tmem30aa, transmembrane protein 30Aa in Danio rerio

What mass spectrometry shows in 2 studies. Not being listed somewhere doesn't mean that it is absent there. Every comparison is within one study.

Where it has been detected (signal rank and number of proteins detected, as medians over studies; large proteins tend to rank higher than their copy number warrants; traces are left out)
  atrium — rank 3200 of 5300 (1 study)
  ventricle — rank 3400 of 5000 (1 study)
  sperm — rank 3300 of 4700 (1 study)